UFO1 – Ubiquitin ligase complex F-box protein UFO1, Saccharomyces cerevisiae

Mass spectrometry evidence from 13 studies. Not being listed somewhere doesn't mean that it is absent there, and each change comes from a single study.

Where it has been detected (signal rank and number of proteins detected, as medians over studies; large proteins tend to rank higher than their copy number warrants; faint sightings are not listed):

* cultured cells	#2700 of 4400 (7 studies, 760 to 3200)

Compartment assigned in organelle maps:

* cytosol	yeast cells

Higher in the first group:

* wild-type Saccharomyces cerevisiae cells grown in SCD medium | tunicamycin (4 h) vs untreated | 2.7-fold (n=4)
* haploid Saccharomyces cerevisiae cells grown in SCD medium | prior heat shock vs no heat shock, 1 h glucose starvation | 1.7-fold (n=4)

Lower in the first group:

* Saccharomyces cerevisiae cells grown in synthetic complete glucose medium | ups1Δ vs wild type | 2.3-fold (n=4)
* clarified lysate of Saccharomyces cerevisiae BY4742 cells from log-phase culture | desiccated and rehydrated soluble fraction vs total lysate | 1.5-fold (n=3)

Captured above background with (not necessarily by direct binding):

* anti-GFP pull-downs from Saccharomyces cerevisiae cells expressing GFP or GFP-Sgt1 | GFP-Sgt1 pull-down vs GFP alone, at 30 °C | 7.3-fold (n=4)
* anti-GFP pull-downs from Saccharomyces cerevisiae cells expressing GFP or GFP-Sgt1 | GFP-Sgt1 pull-down vs GFP alone, after heat shock at 42 °C for 30 min | 8.1-fold (n=4)
* anti-FLAG pull-downs from Saccharomyces cerevisiae cells | FLAG-tagged Jlp2 pull-down vs HA-tagged Jlp2 control | 7.6-fold (n=4)